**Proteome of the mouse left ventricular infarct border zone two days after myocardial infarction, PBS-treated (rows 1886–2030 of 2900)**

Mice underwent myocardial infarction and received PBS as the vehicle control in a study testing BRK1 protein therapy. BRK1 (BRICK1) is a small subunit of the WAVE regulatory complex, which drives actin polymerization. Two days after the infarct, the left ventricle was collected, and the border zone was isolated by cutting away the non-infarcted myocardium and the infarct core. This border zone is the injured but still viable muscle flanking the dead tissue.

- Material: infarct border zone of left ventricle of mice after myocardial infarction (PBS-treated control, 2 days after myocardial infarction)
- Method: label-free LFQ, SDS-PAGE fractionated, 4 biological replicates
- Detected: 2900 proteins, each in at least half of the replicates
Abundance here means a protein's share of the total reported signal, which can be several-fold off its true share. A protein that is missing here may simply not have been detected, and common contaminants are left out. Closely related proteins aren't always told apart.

| symbol | description | abundance (ppm) | seen in |
| --- | --- | --- | --- |
| Xirp2 | Xin actin-binding repeat-containing protein 2 | 4.2 | 2/4 |
| Myh7b | Myosin-7B | 4.2 | 3/4 |
| Fyco1 | FYVE and coiled-coil domain-containing protein 1 | 4.1 | 4/4 |
| Ppme1 | Protein phosphatase methylesterase 1 | 4.1 | 4/4 |
| Adck1 | AarF domain-containing protein kinase 1 | 4.1 | 4/4 |
| Asah1 | Acid ceramidase | 4.1 | 4/4 |
| Hacd1 | Very-long-chain (3R)-3-hydroxyacyl-CoA dehydratase 1 | 4.1 | 4/4 |
| Lsmem1 | Leucine-rich single-pass membrane protein 1 | 4.1 | 4/4 |
| Dusp23 | Dual specificity protein phosphatase 23 | 4.1 | 4/4 |
| Aspn | Asporin | 4.1 | 4/4 |
| Cpne1 | Copine-1 | 4.1 | 4/4 |
| Eif3j2/Eif3j1 | Eukaryotic translation initiation factor 3 subunit J-B | 4 | 4/4 |
| Klkb1 | Plasma kallikrein | 4 | 4/4 |
| Sri | Sorcin | 4 | 4/4 |
| Stx12 | Syntaxin-12 | 4 | 4/4 |
| Rpl18a | Large ribosomal subunit protein eL20 | 4 | 4/4 |
| Parl | Presenilin-associated rhomboid-like protein, mitochondrial | 4 | 4/4 |
| Pxn | Paxillin | 4 | 4/4 |
| Pfdn1 | Prefoldin subunit 1 | 4 | 4/4 |
| Capg | Macrophage-capping protein | 4 | 4/4 |
| Tmed4 | Transmembrane emp24 domain-containing protein 4 | 4 | 4/4 |
| Fermt3 | Fermitin family homolog 3 | 4 | 4/4 |
| M6pr | Cation-dependent mannose-6-phosphate receptor | 4 | 4/4 |
| Mien1 | Migration and invasion enhancer 1 | 4 | 4/4 |
| Cspg4 | Chondroitin sulfate proteoglycan 4 | 4 | 4/4 |
| Cdv3 | Protein CDV3 | 3.9 | 4/4 |
| Wipi1 | WD repeat domain phosphoinositide-interacting protein 1 | 3.9 | 3/4 |
| Plxnb2 | Plexin-B2 | 3.9 | 4/4 |
| Snx1 | Sorting nexin-1 | 3.9 | 3/4 |
| Chp1 | Calcineurin B homologous protein 1 | 3.9 | 4/4 |
| Ap2a1 | AP-2 complex subunit alpha-1 | 3.9 | 4/4 |
| Dpp9 | Dipeptidyl peptidase 9 | 3.9 | 4/4 |
| Guk1 | Guanylate kinase | 3.9 | 4/4 |
| Gsk3a | Glycogen synthase kinase-3 alpha | 3.9 | 4/4 |
| Ppp1r12a | Protein phosphatase 1 regulatory subunit 12A | 3.9 | 2/4 |
| Hspb3 | Heat shock protein beta-3 | 3.9 | 4/4 |
| Chchd6 | MICOS complex subunit Mic25 | 3.8 | 4/4 |
| Adrm1 | Proteasomal ubiquitin receptor ADRM1 | 3.8 | 4/4 |
| Inpp1 | Inositol polyphosphate 1-phosphatase | 3.8 | 4/4 |
| Ogt | UDP-N-acetylglucosamine--peptide N-acetylglucosaminyltransferase 110 kDa subunit | 3.8 | 4/4 |
| Emilin1 | EMILIN-1 | 3.8 | 4/4 |
| Cops6 | COP9 signalosome complex subunit 6 | 3.8 | 3/4 |
| Scamp3 | Secretory carrier-associated membrane protein 3 | 3.8 | 4/4 |
| Cltb | Clathrin light chain B | 3.8 | 4/4 |
| Ears2 | Nondiscriminating glutamyl-tRNA synthetase EARS2, mitochondrial | 3.8 | 4/4 |
| Dst | Dystonin | 3.8 | 4/4 |
| Mrpl51 | Large ribosomal subunit protein mL51 | 3.8 | 3/4 |
| Ssr4 | Translocon-associated protein subunit delta | 3.8 | 4/4 |
| Rpl34 | Large ribosomal subunit protein eL34 | 3.8 | 4/4 |
| Nif3l1 | NIF3-like protein 1 | 3.8 | 4/4 |
| Ppp3r1 | Calcineurin subunit B type 1 | 3.7 | 4/4 |
| Ssb | Lupus La protein homolog | 3.7 | 4/4 |
| Nme1 | Nucleoside diphosphate kinase A | 3.7 | 4/4 |
| Vamp5 | Vesicle-associated membrane protein 5 | 3.7 | 4/4 |
| Ubac1 | Ubiquitin-associated domain-containing protein 1 | 3.7 | 4/4 |
| Snca | Alpha-synuclein | 3.7 | 4/4 |
| Mrpl55 | Large ribosomal subunit protein mL55 | 3.7 | 4/4 |
| Ptgis | Prostacyclin synthase | 3.7 | 3/4 |
| Lamtor2 | Ragulator complex protein LAMTOR2 | 3.7 | 4/4 |
| Rdh13 | Retinol dehydrogenase 13 | 3.7 | 4/4 |
| Tmt1a | Methyltransferase like 7A1 | 3.7 | 4/4 |
| Pgm2 | Phosphopentomutase | 3.7 | 4/4 |
| Eif3i | Eukaryotic translation initiation factor 3 subunit I | 3.7 | 4/4 |
| Trmt10c | tRNA methyltransferase 10 homolog C | 3.7 | 4/4 |
| Utrn | Utrophin | 3.6 | 4/4 |
| Snrpf | Small nuclear ribonucleoprotein F | 3.6 | 4/4 |
| Vwa1 | von Willebrand factor A domain-containing protein 1 | 3.6 | 4/4 |
| Cavin3 | Caveolae-associated protein 3 | 3.6 | 4/4 |
| Rps11 | Small ribosomal subunit protein uS17 | 3.6 | 4/4 |
| Lsm2 | U6 snRNA-associated Sm-like protein LSm2 | 3.6 | 4/4 |
| Gnpat | Dihydroxyacetone phosphate acyltransferase | 3.6 | 4/4 |
| Tbrg4 | FAST kinase domain-containing protein 4 | 3.6 | 3/4 |
| Snrpa1 | U2 small nuclear ribonucleoprotein A' | 3.6 | 4/4 |
| Niban2 | Protein Niban 2 | 3.6 | 4/4 |
| Homer1 | Homer protein homolog 1 | 3.6 | 4/4 |
| Smpd2 | Sphingomyelin phosphodiesterase 2 | 3.6 | 4/4 |
| Cyp2d22 | Cytochrome P450 | 3.6 | 4/4 |
| Slk | STE20-like serine/threonine-protein kinase | 3.6 | 4/4 |
| Ndufaf1 | Complex I intermediate-associated protein 30, mitochondrial | 3.6 | 4/4 |
| Sec61b | Protein transport protein Sec61 subunit beta | 3.6 | 4/4 |
| Uap1 | UDP-N-acetylhexosamine pyrophosphorylase | 3.5 | 4/4 |
| Cnpy2 | Protein canopy homolog 2 | 3.5 | 4/4 |
| Map2k4 | Dual specificity mitogen-activated protein kinase kinase 4 | 3.5 | 4/4 |
| Tomm6 | Mitochondrial import receptor subunit TOM6 homolog | 3.5 | 4/4 |
| Adprh | ADP-ribosylhydrolase ARH1 | 3.5 | 4/4 |
| Sypl1 | Synaptophysin-like protein 1 | 3.4 | 4/4 |
| Ubxn1 | UBX domain-containing protein 1 | 3.4 | 4/4 |
| Mars2 | Methionine--tRNA ligase, mitochondrial | 3.4 | 4/4 |
| Copg2 | Coatomer subunit gamma-2 | 3.4 | 4/4 |
| Sugt1 | Protein SGT1 homolog | 3.4 | 4/4 |
| Camk1 | Calcium/calmodulin-dependent protein kinase type 1 | 3.4 | 4/4 |
| Ago2 | Protein argonaute-2 | 3.4 | 4/4 |
| Vamp2 | Vesicle-associated membrane protein 2 | 3.4 | 4/4 |
| Slc25a51 | Mitochondrial nicotinamide adenine dinucleotide transporter SLC25A51 | 3.4 | 4/4 |
| Fn3k | Fructosamine-3-kinase | 3.4 | 4/4 |
| Lcn2 | Neutrophil gelatinase-associated lipocalin | 3.4 | 4/4 |
| Nubpl | Iron-sulfur cluster transfer protein NUBPL | 3.4 | 4/4 |
| Nudt19 | Acyl-coenzyme A diphosphatase NUDT19 | 3.4 | 4/4 |
| Ppip5k2 | Inositol hexakisphosphate and diphosphoinositol-pentakisphosphate kinase 2 | 3.3 | 4/4 |
| Cnn1 | Calponin-1 | 3.3 | 4/4 |
| Tgfbi | Transforming growth factor-beta-induced protein ig-h3 | 3.3 | 4/4 |
| Qsox1 | Sulfhydryl oxidase 1 | 3.3 | 4/4 |
| Khdrbs1 | KH domain-containing, RNA-binding, signal transduction-associated protein 1 | 3.3 | 4/4 |
| Sntb1 | Beta-1-syntrophin | 3.3 | 4/4 |
| Mrpl33 | Large ribosomal subunit protein bL33m | 3.3 | 4/4 |
| Lancl1 | Glutathione S-transferase LANCL1 | 3.3 | 4/4 |
| Ca3 | Carbonic anhydrase 3 | 3.3 | 2/4 |
| Acox3 | Peroxisomal acyl-coenzyme A oxidase 3 | 3.3 | 4/4 |
| Tmem186 | Transmembrane protein 186 | 3.3 | 4/4 |
| Vps25 | Vacuolar protein-sorting-associated protein 25 | 3.3 | 4/4 |
| Stx4 | Syntaxin-4 | 3.3 | 4/4 |
| Pdcd10 | Programmed cell death protein 10 | 3.2 | 4/4 |
| Lasp1 | LIM and SH3 domain protein 1 | 3.2 | 4/4 |
| Naa25 | N-alpha-acetyltransferase 25, NatB auxiliary subunit | 3.2 | 4/4 |
| Sdcbp | Syntenin-1 | 3.2 | 4/4 |
| Ruvbl1 | RuvB-like 1 | 3.2 | 4/4 |
| Alkbh7 | Alpha-ketoglutarate-dependent dioxygenase alkB homolog 7, mitochondrial | 3.2 | 4/4 |
| Mbnl1 | Muscleblind-like protein 1 | 3.2 | 4/4 |
| Uqcc5 | Ubiquinol-cytochrome c reductase complex assembly factor 5 | 3.1 | 4/4 |
| Arfgef2 | Brefeldin A-inhibited guanine nucleotide-exchange protein 2 | 3.1 | 4/4 |
| Lamtor5 | Ragulator complex protein LAMTOR5 | 3.1 | 4/4 |
| Phkg1 | Phosphorylase b kinase gamma catalytic chain, skeletal muscle/heart isoform | 3.1 | 3/4 |
| Plb1 | Phospholipase B1, membrane-associated | 3.1 | 3/4 |
| Dazap1 | DAZ-associated protein 1 | 3.1 | 4/4 |
| Pfdn6 | Prefoldin subunit 6 | 3.1 | 4/4 |
| Igkc | Immunoglobulin kappa constant | 3.1 | 4/4 |
| Chordc1 | Cysteine and histidine-rich domain-containing protein 1 | 3.1 | 4/4 |
| Rragc/Rragd | Ras-related GTP-binding protein C | 3.1 | 4/4 |
| Smim26 | Gene model 561, (NCBI) | 3.1 | 4/4 |
| H1-1 | Histone H1.1 | 3.1 | 4/4 |
| Ldhd | Probable D-lactate dehydrogenase, mitochondrial | 3 | 4/4 |
| Prune1 | Exopolyphosphatase PRUNE1 | 3 | 4/4 |
| Lrrc39 | Leucine-rich repeat-containing protein 39 | 3 | 3/4 |
| Apoc1 | Apolipoprotein C-I | 3 | 3/4 |
| Ppil1 | Peptidyl-prolyl cis-trans isomerase-like 1 | 3 | 4/4 |
| Ifitm3 | Interferon-induced transmembrane protein 3 | 3 | 4/4 |
| Snrpa | U1 small nuclear ribonucleoprotein A | 3 | 4/4 |
| Myl9 | Myosin regulatory light polypeptide 9 | 3 | 4/4 |
| Vps28 | Vacuolar protein sorting-associated protein 28 homolog | 3 | 4/4 |
| Nsf | Vesicle-fusing ATPase | 3 | 4/4 |
| Lyrm9 | LYR motif-containing protein 9 | 3 | 4/4 |
| Eif3d | Eukaryotic translation initiation factor 3 subunit D | 3 | 4/4 |
| Nans | N-acetylneuraminate-9-phosphate synthase | 3 | 4/4 |
| Glrx2 | Glutaredoxin-2, mitochondrial | 3 | 4/4 |
| Itgb3 | Integrin beta-3 | 3 | 4/4 |